Title: Vesicular integral-membrane protein VIP36 (LMAN2), Canis lupus

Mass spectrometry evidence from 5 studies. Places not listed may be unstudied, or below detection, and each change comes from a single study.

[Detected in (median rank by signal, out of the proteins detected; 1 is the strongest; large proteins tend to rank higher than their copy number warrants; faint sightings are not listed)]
mammary tumor [#300 of 2000 (1 study)]
MDCK cells (Canis lupus familiaris with Influenza A virus) [#280 of 1300 (1 study)]
SI-6 cells (Canis lupus familiaris with Influenza A virus) [#310 of 1300 (1 study)]
cerebrospinal fluid [#280 of 1000 (1 study)]

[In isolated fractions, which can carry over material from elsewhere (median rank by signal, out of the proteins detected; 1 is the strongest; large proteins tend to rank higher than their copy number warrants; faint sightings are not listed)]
cerebrospinal fluid, depleted of abundant proteins [#310 of 1100 (1 study)]
proximal colon, mucus [#680 of 3200 (1 study)]
duodenum, mucus [#720 of 3300 (1 study)]
distal colon, mucus [#760 of 3600 (1 study)]
ileum, mucus [#740 of 3100 (1 study)]
cecum, mucus [#780 of 2700 (1 study)]
jejunum, mucus [#910 of 3500 (1 study)]

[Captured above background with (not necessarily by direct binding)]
claudin 10b pull-down vs GFP alone [anti-GFP pull-downs from MDCK-C7 cells expressing tagged human claudins or GFP]: quantified only in Claudin 10b (n=4)
claudin 18.1 pull-down vs GFP alone [anti-GFP pull-downs from MDCK-C7 cells expressing tagged human claudins or GFP]: quantified only in Claudin 18.1 (n=4)

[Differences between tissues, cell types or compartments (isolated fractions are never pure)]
SEC fraction 3 (EV-enriched) vs intact CSF [pooled cerebrospinal fluid from dogs]: 4.9-fold lower (n=3)